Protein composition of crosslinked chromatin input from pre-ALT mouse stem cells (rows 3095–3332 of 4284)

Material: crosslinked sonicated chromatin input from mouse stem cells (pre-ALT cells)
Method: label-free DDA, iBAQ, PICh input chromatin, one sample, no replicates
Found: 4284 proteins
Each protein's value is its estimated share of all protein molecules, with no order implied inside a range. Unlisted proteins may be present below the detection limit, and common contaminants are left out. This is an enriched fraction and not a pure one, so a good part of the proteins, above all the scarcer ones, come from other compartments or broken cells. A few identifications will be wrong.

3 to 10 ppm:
gene name	usual location
Abhd14b	cytoplasm and nucleus
Actr10	cytoplasm and cytoskeleton
Als2	
Anapc10	
Arl6ip5	endoplasmic reticulum and cell membrane
Asph	endoplasmic reticulum and sarcoplasmic reticulum membrane
Atr	nucleus and chromosome
Bard1	nucleus and cytoplasm
Bcs1l	mitochondrion
Brat1	nucleus and cytoplasm
Cactin	nucleus and cytoplasm
Ccdc22	endosome and cytoplasm
Ccnt2	cytoplasm and perinuclear region
Ccz1	lysosome
Cd2ap	cytoplasm and cytoskeleton
Cdc6	nucleus and cytoplasm
Cdh3	cell membrane
Cemip2	cell membrane
Cenpc	nucleus and chromosome
Cenph	nucleus and chromosome
Cenpp	nucleus and chromosome
Chek2	nucleus and pml body
Colgalt1	endoplasmic reticulum
Crtap	secreted and extracellular space
Cul4a	
Cybc1	endoplasmic reticulum
Ddx11	nucleus and nucleolus
Dhx37	
Dnph1	cytoplasm and nucleus
Dph2	
Eef1akmt2	cytoplasm and nucleus
Eml2	cytoplasm and cytoskeleton
Eps8l2	cytoplasm and cell projection
Flnc	cytoplasm and membrane
FPPCON_XP_001252647	
Frmd8	cytoplasm and cytosol
Fxr2	cytoplasm and cytoplasmic ribonucleoprotein granule
Gatb	mitochondrion
Glmn	
Golga3	cytoplasm and Golgi
Gpatch11	chromosome and centromere
Gsn	cytoplasm and cytoskeleton
Haus1	cytoplasm and cytoskeleton
Hjurp	nucleus and nucleolus
Igf2r	Golgi and endosome membrane
Inip	nucleus
Ino80	cytoplasm and nucleus
Ints12	nucleus
Iqgap2	
Kank3	
Katnb1	cytoplasm and cytoskeleton
Kifc5b	
Klc1	cell projection and growth cone
Kmt2b	nucleus
Larp4b	cytoplasm and cytosol
Lsm11	nucleus
Ltv1	
Man2b1	lysosome
Mcrs1	nucleus and nucleolus
Mdc1	nucleus and chromosome
Med18	nucleus
Mef2d	nucleus
Men1	nucleus
Mettl13	cytoplasm and nucleus
Mff	mitochondrion and peroxisome
Mitd1	late endosome membrane and midbody
Morc1	nucleus
Mrm2	mitochondrion
Mrps28	mitochondrion
Nabp1	nucleus
Naf1	cytoplasm and nucleus
Ndufa12	mitochondrion
Nelfa	nucleus
Nif3l1	cytoplasm and nucleus
Nmd3	cytoplasm and nucleus
Nsmce4a	
Oxr1	mitochondrion and nucleus
P3h1	endoplasmic reticulum and secreted
Pals1	Golgi and cell membrane
Pard6b	cytoplasm and cell membrane
Pcnt	cytoplasm and cytoskeleton
Phf23	nucleus and cytoplasm
Pi4k2a	Golgi and membrane raft
Pip4k2c	endoplasmic reticulum and cytoplasm
Plod3	rough endoplasmic reticulum and endoplasmic reticulum
Pnpla6	endoplasmic reticulum
Polr3b	nucleus and cytoplasm
Polr3f	nucleus
Ptdss2	endoplasmic reticulum and membrane
Pten	cytoplasm and nucleus
Pwp2	nucleus and nucleolus
Qser1	chromosome
Rab31/Rab22a	early endosome and Golgi
Rnf20	nucleus
Rptor	cytoplasm and lysosome
Rrn3	nucleus and nucleolus
Rxrb	nucleus and cytoplasm
Setdb1	nucleus and chromosome
Smg7	cytoplasm and nucleus
Spast	membrane and endoplasmic reticulum
Sptlc2	endoplasmic reticulum
Srek1	nucleus
Srp9	cytoplasm
Ssna1	nucleus and cytoplasm
Stau1	cytoplasm and rough endoplasmic reticulum
Supv3l1	nucleus and mitochondrion
Sympk	cytoplasm and cytoskeleton
Taf7	nucleus
Tbc1d10a	cell projection and microvillus
Tbc1d10b	cytoplasm
Tbk1	cytoplasm
Terf2ip	nucleus and cytoplasm
Tmed7	
Tollip	cytoplasm and endosome
Topbp1	nucleus and chromosome
Tp53	cytoplasm and nucleus
Tyw1	
Ubxn6	cytoplasm and cytosol
Xab2	nucleus
Xpo6	nucleus and cytoplasm
Xrn1	cytoplasm
Yars2	mitochondrion
Yif1a	endoplasmic reticulum and Golgi
Ythdc1	nucleus
Zfp217	
Zfp808	
Znf219	nucleus

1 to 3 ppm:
symbol	usual location
Abl2/Abl1	cytoplasm and cytoskeleton
Abraxas2	cytoplasm and nucleus
Acap2	endosome membrane and cell membrane
Ahdc1	nucleus and chromosome
Ambra1	endoplasmic reticulum and cytoplasm
Anpep	cell membrane
Arhgap19	
Arid3b	nucleus
Atl3	endoplasmic reticulum
Atp9b	Golgi
Babam2	cytoplasm and nucleus
Brd3	nucleus and chromosome
Bsdc1	
Cbll1	nucleus and nucleoplasm
Cdca2	nucleus
Cenpf	
Chmp7	cytoplasm and nucleus
Ctsb	lysosome and melanosome
Cyb5r1	membrane
Def6	cytoplasm and cell membrane
Dhps	
Dido1	cytoplasm and nucleus
Dna2	nucleus and mitochondrion
Dpp9	cytoplasm and cytosol
Dsn1	nucleus and chromosome
Eea1	cytoplasm and early endosome membrane
Ehmt1	nucleus and chromosome
Ell	nucleus and cajal body
Engase	cytoplasm and cytosol
Enpp3	cell membrane and apical cell membrane
Ermp1	endoplasmic reticulum
Esf1	nucleus and nucleolus
Ess2	nucleus
Gfpt1	
Gins3	nucleus and chromosome
Gmds	
Gmeb1	nucleus and cytoplasm
Gphn	postsynaptic cell membrane and cell membrane
Gtf3c3	
Hif1an	nucleus and cytoplasm
Hmgxb3	
Ift22	cell projection and cilium
Ift57	cell projection and cilium
Ints10	nucleus
Ints14	nucleus
Kif3b	cytoplasm and cytoskeleton
Magt1	cell membrane and endoplasmic reticulum
Map4k4	cytoplasm
Med20	nucleus
Melk	cell membrane
Mia2	endoplasmic reticulum
Mier3	nucleus
Mphosph8	nucleus and chromosome
Mrpl28	mitochondrion
Mrpl39	mitochondrion
Mrps11	mitochondrion
Necap2	cytoplasmic vesicle and clathrin-coated vesicle membrane
Nefh	cytoplasm and cytoskeleton
Nek7	nucleus and cytoplasm
Obsl1	cytoplasm and perinuclear region
Odf2	cytoplasm and cytoskeleton
Palld	cytoplasm and cytoskeleton
Pcbp3	cytoplasm
Pcca	mitochondrion
Pccb	mitochondrion
Pggt1b	
Pik3c3	midbody and late endosome
Pik3r2	
Pithd1	cytoplasm
Pole2	nucleus
Polr2i	nucleus and nucleolus
Ppic	cytoplasm
Ppip5k2	cytoplasm and cytosol
Prcc	
Pstk	
Ptk2/Ptk2b	cell junction and focal adhesion
Ptpmt1	mitochondrion
Pygb	
Rab3gap1	cytoplasm and endoplasmic reticulum
Raver1	nucleus and cytoplasm
Rbck1	
Relch	recycling endosome and Golgi
Rheb	endomembrane system and lysosome
Rnf213	cytoplasm and cytosol
Rnf25	cytoplasm
Rraga/Rragb	cytoplasm and nucleus
Rsrc1	nucleus and cytoplasm
Smarcd2	nucleus
Smc5	nucleus and chromosome
Spc25	nucleus and chromosome
Sptbn2	
Ssu72	nucleus and cytoplasm
Stag3	nucleus and chromosome
Stat1	cytoplasm and nucleus
Taf2	nucleus
Taf5	nucleus
Taok1	cytoplasm
Tcf25	nucleus and cytoplasm
Tdrp	nucleus and cytoplasm
Tln2	cytoplasm and cell junction
Tnks1bp1	nucleus and cytoplasm
Tomm22	mitochondrion
Tp53bp1	nucleus and chromosome
Tsen54	nucleus and nucleolus
Vcpip1	nucleus and cytoplasm
Virma	nucleus and nucleoplasm
Washc5	cytoplasm and cytosol
Wdr26	cytoplasm and nucleus
Xrn2	nucleus and nucleolus
Zfp985	
Znf462	nucleus